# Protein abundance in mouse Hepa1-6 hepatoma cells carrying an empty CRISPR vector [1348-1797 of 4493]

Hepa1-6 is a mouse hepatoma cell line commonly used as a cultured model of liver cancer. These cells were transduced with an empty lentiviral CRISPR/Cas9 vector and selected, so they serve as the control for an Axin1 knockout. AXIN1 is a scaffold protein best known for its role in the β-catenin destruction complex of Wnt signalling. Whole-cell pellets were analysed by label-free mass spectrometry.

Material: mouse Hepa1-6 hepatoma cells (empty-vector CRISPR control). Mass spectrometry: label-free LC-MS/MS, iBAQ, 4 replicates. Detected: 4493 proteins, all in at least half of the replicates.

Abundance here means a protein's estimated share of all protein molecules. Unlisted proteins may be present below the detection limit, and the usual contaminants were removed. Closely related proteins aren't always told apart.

dual specificity protein phosphatase 9 (Dusp9): 0.012%; Ribosome biogenesis protein WDR12 (Wdr12): 0.012%; Ubiquitin carboxyl-terminal hydrolase 5 (Usp5): 0.012%; Rab9 effector protein with kelch motifs (Rabepk): 0.012%; Ribosome-recycling factor, mitochondrial (Mrrf): 0.012%; Ubiquilin-2 (Ubqln2): 0.012%; Arfaptin-2 (Arfip2): 0.012%; 3-phosphoinositide-dependent protein kinase 1 (Pdpk1): 0.012%; ATP-dependent 6-phosphofructokinase, liver type (Pfkl): 0.012%; Dr1-associated corepressor (Drap1): 0.012%.
Peptidyl-prolyl cis-trans isomerase H (Ppih): 0.012%; Galectin-related protein (Lgalsl): 0.012%; Importin subunit alpha-1 (Kpna2): 0.012%; KRR1 small subunit processome component homolog (Krr1): 0.012%; Methylosome protein WDR77 (Wdr77): 0.012%; Large ribosomal subunit protein bL28m (Mrpl28): 0.012%; Ras-related protein Rab-21 (Rab21): 0.012%; Thioredoxin reductase 1, cytoplasmic (Txnrd1): 0.012%; U5 small nuclear ribonucleoprotein 40 kDa protein (Snrnp40): 0.012%; Peptidyl-prolyl cis-trans isomerase FKBP9 (Fkbp9): 0.012%.
Acylphosphatase-1 (Acyp1): 0.012%; Spliceosome-associated protein CWC15 homolog (Cwc15): 0.012%; Platelet-activating factor acetylhydrolase IB subunit beta (Pafah1b1): 0.012%; Large ribosomal subunit protein uL30-like 1 (Rpl7l1): 0.012%; Large ribosomal subunit protein uL16m (Mrpl16): 0.012%; Sterol carrier protein 2 (Scp2): 0.012%; ATP-dependent RNA helicase A (Dhx9): 0.012%; Interferon-stimulated 20 kDa exonuclease-like 2 (Isg20l2): 0.012%; RNA-binding protein Musashi homolog 2 (Msi2): 0.012%, seen in 3 of 4; E3 ubiquitin-protein ligase RMND5A (Rmnd5a): 0.012%.
RCC1 and BTB domain-containing protein 1 (Rcbtb1): 0.012%; Hepatocyte nuclear factor 3-beta (Foxa2): 0.012%; Exosome complex exonuclease RRP42 (Exosc7): 0.012%; 3'(2'),5'-bisphosphate nucleotidase 1 (Bpnt1): 0.012%; DNA replication licensing factor MCM3 (Mcm3): 0.012%; NLR family CARD domain-containing protein 4 (Nlrc4): 0.012%; Diphosphoinositol polyphosphate phosphohydrolase 1 (Nudt3): 0.012%; polypyrimidine tract-binding protein 3 isoform 1 (Rod1): 0.012%; NADH dehydrogenase [ubiquinone] 1 alpha subcomplex subunit 13 (Ndufa13): 0.012%; Nucleolar and coiled-body phosphoprotein 1 (Nolc1): 0.012%.
dynein light chain Tctex-type 1 (Dynlt1b): 0.012%; Coatomer subunit delta (Arcn1): 0.012%; chromatin complexes subunit BAP18 isoform 1 (0610010K14Rik): 0.012%; Large neutral amino acids transporter small subunit 1 (Slc7a5): 0.012%; Protein max (Max): 0.012%; Nuclear cap-binding protein subunit 2 (Ncbp2): 0.012%; RNA 3'-terminal phosphate cyclase (Rtcd1): 0.012%; tRNA-splicing ligase RtcB homolog (D10Wsu52e): 0.012%; Calcium and integrin-binding protein 1 (Cib1): 0.012%, seen in 3 of 4; UPF0687 protein C20orf27 homolog (1700037H04Rik): 0.012%.
Succinate--CoA ligase [ADP-forming] subunit beta, mitochondrial (Sucla2): 0.012%; Epsin-2 (Epn2): 0.012%; Deubiquitinase OTUD6B (Otud6b): 0.012%; Adrenodoxin, mitochondrial (Fdx1): 0.012%; COP9 signalosome complex subunit 3 (Cops3): 0.012%; Transmembrane emp24 domain-containing protein 4 (Tmed4): 0.012%; Acyl-protein thioesterase 2 (Lypla2): 0.012%; Synaptojanin-2-binding protein (Synj2bp): 0.012%; RNA-binding protein PNO1 (Pno1): 0.012%; Protein RCC2 (Rcc2): 0.012%.
Heat shock protein beta-8 (Hspb8): 0.012%; Mediator of RNA polymerase II transcription subunit 27 (Med27): 0.012%, seen in 3 of 4; 4-trimethylaminobutyraldehyde dehydrogenase (Aldh9a1): 0.012%; Splicing factor 3A subunit 1 (Sf3a1): 0.012%; Osteoclast-stimulating factor 1 (Ostf1): 0.012%; Peptidyl-prolyl cis-trans isomerase E (Ppie): 0.012%; V-type proton ATPase subunit E 1 (Atp6v1e1): 0.012%; Quinone oxidoreductase-like protein 1 (Cryzl1): 0.012%; protein FAM177A1 (Fam177a): 0.012%; Exosome complex component MTR3 (Exosc6): 0.012%.
Haloacid dehalogenase-like hydrolase domain-containing protein 3 (Hdhd3): 0.012%; GDH/6PGL endoplasmic bifunctional protein (H6pd): 0.012%, seen in 3 of 4; NADH dehydrogenase [ubiquinone] 1 alpha subcomplex subunit 7 (Ndufa7): 0.012%; Histone-binding protein RBBP4 (Rbbp4): 0.012%; Coronin-1B (Coro1b): 0.012%; Phosphatidylinositol transfer protein beta isoform (Pitpnb): 0.012%; Mitochondrial import inner membrane translocase subunit Tim17-B (Timm17b): 0.012%, seen in 3 of 4; DNA-directed RNA polymerase II subunit RPB4 (Polr2d): 0.012%; Poly(U)-binding-splicing factor PUF60 (Puf60): 0.012%; Charged multivesicular body protein 2b (Chmp2b): 0.012%.
stimulator of interferon genes protein (Tmem173): 0.011%; Toll-interacting protein (Tollip): 0.011%; Glutathione synthetase (Gss): 0.011%; protein FAM195B (Fam195b): 0.011%; Leukocyte surface antigen CD47 (Cd47): 0.011%; 5'-AMP-activated protein kinase subunit beta-1 (Prkab1): 0.011%; RNA polymerase-associated protein LEO1 (Leo1): 0.011%; Myelin protein zero-like protein 1 (Mpzl1): 0.011%; Dolichyldiphosphatase 1 (Dolpp1): 0.011%; Proton-transporting V-type ATPase complex assembly regulator TMEM9 (Tmem9): 0.011%.
Transcription factor Sp1 (Sp1): 0.011%; Probable RNA-binding protein EIF1AD (Eif1ad): 0.011%; N-alpha-acetyltransferase 20 (Naa20): 0.011%; PIH1 domain-containing protein 1 (Pih1d1): 0.011%; Oxaloacetate tautomerase FAHD1, mitochondrial (Fahd1): 0.011%, seen in 3 of 4; Developmentally-regulated GTP-binding protein 1 (Drg1): 0.011%; Histone deacetylase 1 (Hdac1): 0.011%; Large ribosomal subunit protein bL27m (Mrpl27): 0.011%; Peroxisomal membrane protein PEX14 (Pex14): 0.011%; Major facilitator superfamily domain-containing protein 10 (Mfsd10): 0.011%.
cysteine--tRNA ligase, cytoplasmic isoform 1 (Cars): 0.011%; FUN14 domain-containing protein 1 (Fundc1): 0.011%, seen in 3 of 4; coiled-coil domain-containing protein 58 isoform 1 (Ccdc58): 0.011%; Nuclear pore glycoprotein p62 (Nup62): 0.011%; Small COPII coat GTPase SAR1B (Sar1b): 0.011%; DnaJ homolog subfamily A member 3, mitochondrial (Dnaja3): 0.011%; ADP-ribosylhydrolase ARH1 (Adprh): 0.011%; band 4.1-like protein 2 (Epb4.1l2): 0.011%; Serine/threonine-protein phosphatase 2A 55 kDa regulatory subunit B alpha isoform (Ppp2r2a): 0.011%; Stearoyl-CoA desaturase 2 (Scd2): 0.011%.
NADH dehydrogenase [ubiquinone] iron-sulfur protein 3, mitochondrial (Ndufs3): 0.011%; Bifunctional coenzyme A synthase (Coasy): 0.011%; Phosphomannomutase 2 (Pmm2): 0.011%; Myristoylated alanine-rich C-kinase substrate (Marcks): 0.011%; LDLR chaperone MESD precursor (Mesdc2): 0.011%; Adenylosuccinate lyase (Adsl): 0.011%; ATP-dependent clpX-like chaperone, mitochondrial (Clpx): 0.011%; Alpha-parvin (Parva): 0.011%; DNA-directed RNA polymerase I subunit RPA2 (Polr1b): 0.011%; Thioredoxin-like protein 4A (Txnl4a): 0.011%.
Small ribosomal subunit protein bS1m (Mrps28): 0.011%; Echinoderm microtubule-associated protein-like 2 (Eml2): 0.011%; Uridine 5'-monophosphate synthase (Umps): 0.011%; Bifunctional methylenetetrahydrofolate dehydrogenase/cyclohydrolase, mitochondrial (Mthfd2): 0.011%; Diphosphoinositol polyphosphate phosphohydrolase 2 (Nudt4): 0.011%; Protein LZIC (Lzic): 0.011%; WD repeat-containing protein 61 isoform a (Wdr61): 0.011%; DNA topoisomerase 1 (Top1): 0.011%; Nucleoporin Nup37 (Nup37): 0.011%; Myelin expression factor 2 (Myef2): 0.011%.
ras-related protein Rab-9A (Rab9): 0.011%; Splicing factor 3A subunit 3 (Sf3a3): 0.011%; Insulin-like growth factor-binding protein 4 (Igfbp4): 0.011%; Eukaryotic translation initiation factor 3 subunit H (Eif3h): 0.011%; Mitochondrial import inner membrane translocase subunit Tim9 (Timm9): 0.011%; Transmembrane 9 superfamily member 4 (Tm9sf4): 0.011%; Vitamin K epoxide reductase complex subunit 1-like protein 1 (Vkorc1l1): 0.011%; Transducin beta-like protein 2 (Tbl2): 0.011%; Large ribosomal subunit protein uL24m (Mrpl24): 0.011%; Transcriptional regulator protein Pur-beta (Purb): 0.011%.
Peptidyl-prolyl cis-trans isomerase G (Ppig): 0.011%; BAG family molecular chaperone regulator 3 (Bag3): 0.011%; Ribosomal RNA small subunit methyltransferase NEP1 (Emg1): 0.011%; UPF0585 protein C16orf13 homolog (0610011F06Rik): 0.011%; Clusterin (Clu): 0.011%; Transportin-1 (Tnpo1): 0.011%; Lipid droplet-regulating VLDL assembly factor AUP1 (Aup1): 0.011%; Cytochrome b-c1 complex subunit 7 (Uqcrb): 0.011%; Cytoskeleton-associated protein 2 (Ckap2): 0.011%; H/ACA ribonucleoprotein complex subunit 3 (Nop10): 0.011%.
Protein NDRG2 (Ndrg2): 0.011%; Translation machinery-associated protein 16 (Tma16): 0.011%; Charged multivesicular body protein 6 (Chmp6): 0.011%; Eukaryotic translation initiation factor 3 subunit C (Eif3c): 0.011%; Nicastrin (Ncstn): 0.011%; Regulation of nuclear pre-mRNA domain-containing protein 1B (Rprd1b): 0.011%; Protein naked cuticle homolog 1 (Nkd1): 0.011%; Ras-related protein Rab-6A (Rab6a): 0.011%; Exocyst complex component 8 (Exoc8): 0.011%, seen in 3 of 4; Ubiquitin carboxyl-terminal hydrolase 39 (Usp39): 0.011%.
Phospholipid scramblase 3 (Plscr3): 0.011%; Active regulator of SIRT1 (Rps19bp1): 0.011%; Lipase maturation factor 2 (Lmf2): 0.011%; TIP41-like protein (Tiprl): 0.011%; Acyl-coenzyme A thioesterase 8 (Acot8): 0.011%; Protein S100-A16 (S100a16): 0.011%; Protein phosphatase 1G (Ppm1g): 0.011%; Coatomer subunit zeta-2 (Copz2): 0.011%; protein FAM192A (Fam192a): 0.011%; GDP-fucose protein O-fucosyltransferase 1 (Pofut1): 0.011%.
H/ACA ribonucleoprotein complex subunit DKC1 (Dkc1): 0.011%; Beta-centractin (Actr1b): 0.011%; Ras-related protein R-Ras2 (Rras2): 0.011%; Zinc transporter ZIP4 (Slc39a4): 0.011%; ADP-ribosylation factor 5 (Arf5): 0.011%; Kinesin-like protein KIF2C (Kif2c): 0.011%; Methionine adenosyltransferase 2 subunit beta (Mat2b): 0.011%; NADH dehydrogenase [ubiquinone] 1 beta subcomplex subunit 10 (Ndufb10): 0.011%; Protein POF1B (Pof1b): 0.011%; Acyl-coenzyme A thioesterase 13 (Acot13): 0.011%.
Retinoblastoma-binding protein 5 (Rbbp5): 0.011%; PDZ domain-containing protein 11 (Pdzd11): 0.011%; Transmembrane protein 11, mitochondrial (Tmem11): 0.011%; protein FAM134C isoform 1 (Fam134c): 0.011%; SWI/SNF-related matrix-associated actin-dependent regulator of chromatin subfamily B member 1 (Smarcb1): 0.011%; transmembrane protein 55A (Tmem55a): 0.011%; DNA-directed RNA polymerases I, II, and III subunit RPABC1 (Polr2e): 0.011%; Low-density lipoprotein receptor (Ldlr): 0.011%; Low density lipoprotein receptor adapter protein 1 (Ldlrap1): 0.011%; Syntaxin-12 (Stx12): 0.011%.
Methionine aminopeptidase 1 (Metap1): 0.011%; MKI67 FHA domain-interacting nucleolar phosphoprotein (Mki67ip): 0.011%; Transmembrane 9 superfamily member 3 (Tm9sf3): 0.011%; Protein kinase C and casein kinase II substrate protein 3 (Pacsin3): 0.011%; Small ribosomal subunit protein mS26 (Mrps26): 0.011%; Protein S100-A4 (S100a4): 0.011%; Cytoplasmic aconitate hydratase (Aco1): 0.01%; Arfaptin-1 (Arfip1): 0.01%; Gasdermin-D (Gsdmd): 0.01%; V-type proton ATPase subunit C 1 (Atp6v1c1): 0.01%.
PDZ domain-containing protein GIPC1 (Gipc1): 0.01%; Deoxyribonuclease TATDN1 (Tatdn1): 0.01%; valine--tRNA ligase (Vars): 0.01%; Cullin-associated NEDD8-dissociated protein 1 (Cand1): 0.01%; Heat shock protein 105 kDa (Hsph1): 0.01%; GPN-loop GTPase 3 (Gpn3): 0.01%, seen in 3 of 4; Pre-mRNA-splicing factor 38A (Prpf38a): 0.01%; Metaxin-1 (Mtx1): 0.01%; WD repeat-containing protein 43 (Wdr43): 0.01%; Dolichyl-diphosphooligosaccharide--protein glycosyltransferase subunit STT3B (Stt3b): 0.01%.
Glutathione S-transferase A4 (Gsta4): 0.01%; Squalene monooxygenase (Sqle): 0.01%; General transcription factor IIE subunit 1 (Gtf2e1): 0.01%; FACT complex subunit SSRP1 (Ssrp1): 0.01%; HIG1 domain family member 1A, mitochondrial (Higd1a): 0.01%; Serine/threonine-protein phosphatase PP1-alpha catalytic subunit (Ppp1ca): 0.01%; Leukemia inhibitory factor receptor (Lifr): 0.01%; Eukaryotic peptide chain release factor GTP-binding subunit ERF3A (Gspt1): 0.01%; Cdc42-interacting protein 4 (Trip10): 0.01%; Endophilin-B1 (Sh3glb1): 0.01%.
ADP-ribosylation factor-like protein 3 (Arl3): 0.01%; BRCA1-A complex subunit Abraxas (Fam175a): 0.01%; Peptidyl-prolyl cis-trans isomerase FKBP5 (Fkbp5): 0.01%; Exportin-2 (Cse1l): 0.01%; Syndecan-1 (Sdc1): 0.01%; Small ribosomal subunit protein uS5m (Mrps5): 0.01%; Fatty acid CoA ligase Acsl3 (Acsl3): 0.01%; CCA tRNA nucleotidyltransferase 1, mitochondrial (Trnt1): 0.01%; RNA-binding protein 42 (Rbm42): 0.01%; Protein FAM136A (Fam136a): 0.01%.
Phosphatidylinositol 5-phosphate 4-kinase type-2 gamma (Pip4k2c): 0.01%; Centrin-2 (Cetn2): 0.01%; Dihydropyrimidinase-related protein 2 (Dpysl2): 0.01%; Aminomethyltransferase, mitochondrial (Amt): 0.01%; SPARC (Sparc): 0.01%; Vasodilator-stimulated phosphoprotein (Vasp): 0.01%; UDP-glucuronosyltransferase 2B10 precursor (Ugt2b34): 0.01%; PDZ and LIM domain protein 5 (Pdlim5): 0.01%; cytochrome c oxidase subunit 7A-related protein, mitochondrial isoform 1 (Cox7a2l): 0.01%; Proteasome maturation protein (Pomp): 0.01%.
G-patch domain and KOW motifs-containing protein (Gpkow): 0.01%, seen in 3 of 4; Transmembrane protein 65 (Tmem65): 0.01%; Nuclear transcription factor Y subunit gamma (Nfyc): 0.01%; Bifunctional 3'-phosphoadenosine 5'-phosphosulfate synthase 1 (Papss1): 0.01%; Alpha-adducin (Add1): 0.01%; Ran GTPase-activating protein 1 (Rangap1): 0.01%; Ribosome biogenesis protein BRX1 homolog (Brix1): 0.01%; NIF3-like protein 1 (Nif3l1): 0.01%; Rab GDP dissociation inhibitor alpha (Gdi1): 0.01%; Mothers against decapentaplegic homolog 2 (Smad2): 0.01%.
Xaa-Pro aminopeptidase 1 (Xpnpep1): 0.01%; Casein kinase I isoform alpha (Csnk1a1): 0.01%; CD2 antigen cytoplasmic tail-binding protein 2 (Cd2bp2): 0.01%; COP9 signalosome complex subunit 4 (Cops4): 0.01%; Centrin-3 (Cetn3): 0.01%; NADH dehydrogenase [ubiquinone] 1 alpha subcomplex subunit 12 (Ndufa12): 0.01%; Ribosomal RNA processing protein 1 homolog A (Rrp1): 0.01%; Eukaryotic translation initiation factor 3 subunit E (Eif3e): 0.01%; COMM domain-containing protein 1 (Commd1): 0.01%; Acireductone dioxygenase (Adi1): 0.01%.
UBX domain-containing protein 4 (Ubxn4): 0.01%; septin-11 (57634518): 0.01%; Protein YIPF6 (Yipf6): 0.01%; Long-chain-fatty-acid--CoA ligase 1 (Acsl1): 0.01%; Translocating chain-associated membrane protein 1 (Tram1): 0.01%; Programmed cell death protein 4 (Pdcd4): 0.01%; Alpha-aminoadipic semialdehyde dehydrogenase (Aldh7a1): 0.01%; Alpha-2-macroglobulin receptor-associated protein (Lrpap1): 0.01%; COX assembly mitochondrial protein homolog (Cmc1): 0.01%; Anoctamin-10 (Ano10): 0.01%.
protein quaking isoform 1 (Qk): 0.01%; Selenide, water dikinase 1 (Sephs1): 0.0099%; CDC42 small effector protein 2 (Cdc42se2): 0.0099%, seen in 3 of 4; Dynactin subunit 3 (Dctn3): 0.0099%; U3 small nucleolar RNA-associated protein NOL7 (Nol7): 0.0099%; Golgi phosphoprotein 3 (Golph3): 0.0099%; Small ribosomal subunit protein uS3m (Mrps24): 0.0099%; Insulin-like growth factor 2 mRNA-binding protein 1 (Igf2bp1): 0.0099%; Tumor susceptibility gene 101 protein (Tsg101): 0.0099%; Calcineurin B homologous protein 1 (Chp1): 0.0099%.
Amine oxidase [flavin-containing] A (Maoa): 0.0099%; Quinone oxidoreductase (Cryz): 0.0099%; Saccharopine dehydrogenase-like oxidoreductase (Sccpdh): 0.0099%; Dolichol-phosphate mannosyltransferase subunit 1 (Dpm1): 0.0098%; Clathrin interactor 1 (Clint1): 0.0098%; ATP-binding cassette sub-family F member 1 (Abcf1): 0.0098%; tRNA (adenine(58)-N(1))-methyltransferase non-catalytic subunit TRM6 (Trmt6): 0.0098%; Prolyl 4-hydroxylase subunit alpha-1 (P4ha1): 0.0098%; Guanine nucleotide-binding protein G(q) subunit alpha (Gnaq): 0.0098%; Cytoskeleton-associated protein 4 (Ckap4): 0.0098%.
COP9 signalosome complex subunit 1 (Gps1): 0.0098%; Acetyl-CoA acetyltransferase, cytosolic (Acat2): 0.0098%; U3 small nucleolar RNA-interacting protein 2 (Rrp9): 0.0098%; Delta-aminolevulinic acid dehydratase (Alad): 0.0098%; Phenylalanine--tRNA ligase alpha subunit (Farsa): 0.0098%; Metaxin-2 (Mtx2): 0.0098%; Bcl-2 homologous antagonist/killer (Bak1): 0.0098%; m7GpppX diphosphatase (Dcps): 0.0098%; methionine--tRNA ligase, cytoplasmic isoform 1 (Mars): 0.0098%; Sorting nexin-12 (Snx12): 0.0098%.
Catechol O-methyltransferase (Comt): 0.0097%; Ragulator complex protein LAMTOR1 (Lamtor1): 0.0097%; DDB1- and CUL4-associated factor 8 (Dcaf8): 0.0097%; Endoribonuclease LACTB2 (Lactb2): 0.0097%; Crk-like protein (Crkl): 0.0097%; Phosducin-like protein 3 (Pdcl3): 0.0097%; Nucleolar protein 56 (Nop56): 0.0097%; Proteasome assembly chaperone 1 (Psmg1): 0.0097%; Large ribosomal subunit protein uL11m (Mrpl11): 0.0097%, seen in 3 of 4; AHNAK nucleoprotein isoform 1 (Ahnak): 0.0097%.
2-aminoethanethiol dioxygenase (Ado): 0.0097%; DNA-directed RNA polymerases I and III subunit RPAC1 (Polr1c): 0.0096%; Protein SGT1 homolog (Sugt1): 0.0096%; Trafficking protein particle complex subunit 6B (Trappc6b): 0.0096%; Leucine zipper transcription factor-like protein 1 (Lztfl1): 0.0096%; Diacylglycerol kinase epsilon (Dgke): 0.0096%, seen in 3 of 4; WD repeat-containing protein 5 (Wdr5): 0.0096%; Prenylcysteine oxidase 1-like (Pcyox1l): 0.0096%; Methyl-CpG-binding domain protein 2 (Mbd2): 0.0096%; NADH dehydrogenase [ubiquinone] 1 beta subcomplex subunit 9 (Ndufb9): 0.0095%.
Pleckstrin homology domain-containing family F member 1 (Plekhf1): 0.0095%; BRISC and BRCA1-A complex member 1 (Babam1): 0.0095%; Hydroxymethylglutaryl-CoA synthase, cytoplasmic (Hmgcs1): 0.0095%; Probable ATP-dependent RNA helicase DDX6 (Ddx6): 0.0095%; NADH dehydrogenase [ubiquinone] flavoprotein 1, mitochondrial (Ndufv1): 0.0095%; Ras association domain-containing protein 7 (Rassf7): 0.0095%; Cytosol aminopeptidase (Lap3): 0.0095%; MICOS complex subunit Mic25 (Chchd6): 0.0095%; 5'-AMP-activated protein kinase subunit gamma-1 (Prkag1): 0.0095%; Small ribosomal subunit protein mS25 (Mrps25): 0.0095%.
Sorting nexin-9 (Snx9): 0.0095%; Protein LSM14 homolog A (Lsm14a): 0.0095%; MICOS complex subunit Mic26 (Apoo): 0.0095%; WW domain-binding protein 11 (Wbp11): 0.0095%; transcription elongation factor SPT4-A (Supt4h1): 0.0095%; Phospholipid hydroperoxide glutathione peroxidase GPX4 (Gpx4): 0.0095%; FUN14 domain-containing protein 2 (Fundc2): 0.0095%; Telomeric repeat-binding factor 1 (Terf1): 0.0095%, seen in 2 of 4; septin-9 isoform b (164698481): 0.0095%; RNA-binding protein 7 (Rbm7): 0.0095%.
Copper chaperone for superoxide dismutase (Ccs): 0.0095%; 7-methylguanosine phosphate-specific 5'-nucleotidase isoform 1 (Nt5c3l): 0.0095%; DDRGK domain-containing protein 1 (Ddrgk1): 0.0094%; Protein lin-7 homolog C (Lin7c): 0.0094%; Protein LTV1 homolog (Ltv1): 0.0094%; Probable rRNA-processing protein EBP2 (Ebna1bp2): 0.0094%; FAS-associated death domain protein (Fadd): 0.0094%; Lipoyl synthase, mitochondrial (Lias): 0.0094%; Protein YIPF5 (Yipf5): 0.0094%; Coxsackievirus and adenovirus receptor homolog (Cxadr): 0.0094%.
Retinol dehydrogenase 10 (Rdh10): 0.0094%, seen in 3 of 4; Y+L amino acid transporter 2 (Slc7a6): 0.0094%; Rho guanine nucleotide exchange factor 1 (Arhgef1): 0.0093%; Developmentally-regulated GTP-binding protein 2 (Drg2): 0.0093%; Torsin-1A-interacting protein 1 (Tor1aip1): 0.0093%; Protein unc-45 homolog A (Unc45a): 0.0093%; U3 small nucleolar ribonucleoprotein protein IMP4 (Imp4): 0.0093%; U3 small nucleolar ribonucleoprotein protein IMP3 (Imp3): 0.0093%; Putative RNA-binding protein Luc7-like 1 (Luc7l): 0.0093%; NmrA-like family domain-containing protein 1 (Nmral1): 0.0093%.
FAS-associated factor 2 (Faf2): 0.0093%; Protein kinase C delta type (Prkcd): 0.0093%; Ribonuclease P protein subunit p25-like protein (Rpp25l): 0.0093%; ADP-ribosylation factor GTPase-activating protein 2 (Arfgap2): 0.0093%; Calumenin (Calu): 0.0093%; Transmembrane protein 176A (Tmem176a): 0.0093%; syntaxin-4 (Stx4a): 0.0093%; Transcription factor EB (Tfeb): 0.0093%; Adenosine kinase (Adk): 0.0093%; Interferon gamma receptor 1 (Ifngr1): 0.0093%, seen in 3 of 4.
EKC/KEOPS complex subunit Tprkb (Tprkb): 0.0093%; Protein phosphatase methylesterase 1 (Ppme1): 0.0093%; Bifunctional arginine demethylase and lysyl-hydroxylase JMJD6 (Jmjd6): 0.0092%; GTPase HRas isoform 1 (Hras1): 0.0092%, seen in 3 of 4; Enoyl-CoA delta isomerase 2 (Eci2): 0.0092%; Nonsense-mediated mRNA decay factor SMG9 (Smg9): 0.0092%; Cell cycle control protein 50A (Tmem30a): 0.0092%; Thiopurine S-methyltransferase (Tpmt): 0.0092%; Trafficking protein particle complex subunit 2-like protein (Trappc2l): 0.0092%; Pre-rRNA-processing protein TSR1 homolog (Tsr1): 0.0092%.
Exosome complex component RRP41 (Exosc4): 0.0092%; Polyglutamine-binding protein 1 (Pqbp1): 0.0092%; Glutaredoxin-1 (Glrx): 0.0092%; Bisphosphoglycerate mutase (Bpgm): 0.0092%; Guanidinoacetate N-methyltransferase (Gamt): 0.0092%; tRNA-specific adenosine deaminase 2 (Adat2): 0.0092%; Surfeit locus protein 6 (Surf6): 0.0092%; Plastin-1 (Pls1): 0.0092%; protein prune homolog (Prune): 0.0092%; RNA-binding motif, single-stranded-interacting protein 2 (Rbms2): 0.0092%.
E3 ubiquitin-protein ligase RNF25 (Rnf25): 0.0091%, seen in 3 of 4; Large ribosomal subunit protein mL39 (Mrpl39): 0.0091%; signal recognition particle 54 kDa protein (Srp54b): 0.0091%; V-type proton ATPase 16 kDa proteolipid subunit c (Atp6v0c): 0.0091%, seen in 3 of 4; Ras-related protein Rab-10 (Rab10): 0.0091%; Bcl-2-associated transcription factor 1 (Bclaf1): 0.0091%; Glycine cleavage system H protein, mitochondrial (Gcsh): 0.0091%; 60 kDa SS-A/Ro ribonucleoprotein (Trove2): 0.0091%; Sorting nexin-5 (Snx5): 0.0091%; Protein YIF1A (Yif1a): 0.0091%, seen in 3 of 4.
Ras-related protein R-Ras (Rras): 0.0091%; Glutamine--fructose-6-phosphate aminotransferase [isomerizing] 1 (Gfpt1): 0.0091%; Ras GTPase-activating-like protein IQGAP1 (Iqgap1): 0.0091%; Large ribosomal subunit protein uL14m (Mrpl14): 0.0091%; Rho-related GTP-binding protein RhoC (Rhoc): 0.0091%; Nucleolar protein 58 (Nop58): 0.0091%; uncharacterized protein LOC70153 (2210016F16Rik): 0.0091%; 26S proteasome non-ATPase regulatory subunit 5 (Psmd5): 0.0091%; Signal peptide peptidase-like 2A (Sppl2a): 0.0091%, seen in 3 of 4; WD40 repeat-containing protein SMU1 (Smu1): 0.0091%.
ADP-ribosylation factor-like protein 2 (Arl2): 0.0091%; Extracellular matrix protein 1 (Ecm1): 0.009%; Exosome complex component RRP4 (Exosc2): 0.009%; Dimethyladenosine transferase (Dimt1): 0.009%; Protein deacetylase HDAC6 (Hdac6): 0.009%; Sigma non-opioid intracellular receptor 1 (Sigmar1): 0.009%; Hexokinase-2 (Hk2): 0.009%; NADH dehydrogenase [ubiquinone] 1 beta subcomplex subunit 11, mitochondrial (Ndufb11): 0.009%; Calcium uniporter protein, mitochondrial (Mcu): 0.009%; AP-2 complex subunit mu (Ap2m1): 0.009%.
Galectin-3-binding protein (Lgals3bp): 0.009%; General transcription factor IIF subunit 1 (Gtf2f1): 0.009%; YTH domain-containing family protein 3 (Ythdf3): 0.009%; COP9 signalosome complex subunit 6 (Cops6): 0.009%; Ubiquitin-like domain-containing CTD phosphatase 1 (Ublcp1): 0.009%; Serine/threonine-protein phosphatase 4 catalytic subunit (Ppp4c): 0.009%; Dehydrogenase/reductase SDR family member 7B (Dhrs7b): 0.009%; Pleiotropic regulator 1 (Plrg1): 0.009%; Splicing factor 3B subunit 2 (Sf3b2): 0.0089%; ester hydrolase C11orf54 homolog (4931406C07Rik): 0.0089%.
Nuclear autoantigenic sperm protein (Nasp): 0.0089%; Tubulin beta-2B chain (Tubb2b): 0.0089%; Myosin regulatory light chain 12B (Myl12b): 0.0089%; Histone chaperone ASF1A (Asf1a): 0.0089%; Casein kinase II subunit alpha' (Csnk2a2): 0.0089%; Lactadherin (Mfge8): 0.0089%; Bcl-2-like protein 13 (Bcl2l13): 0.0089%; Uroporphyrinogen decarboxylase (Urod): 0.0089%; Interleukin-33 (Il33): 0.0089%, seen in 3 of 4; Peroxisomal trans-2-enoyl-CoA reductase (Pecr): 0.0089%.
Acetoacetyl-CoA synthetase (Aacs): 0.0089%; Alpha-mannosidase 2 (Man2a1): 0.0089%; NADPH--cytochrome P450 reductase (Por): 0.0089%; Trafficking protein particle complex subunit 4 (Trappc4): 0.0088%; Galectin-9 (Lgals9): 0.0088%; Mediator of RNA polymerase II transcription subunit 10 (Med10): 0.0088%; Phenylalanine--tRNA ligase beta subunit (Farsb): 0.0088%; Methyl-CpG-binding domain protein 3 (Mbd3): 0.0088%; Inorganic pyrophosphatase 2, mitochondrial (Ppa2): 0.0088%; Mitochondrial nicotinamide adenine dinucleotide transporter SLC25A51 (Slc25a51): 0.0088%.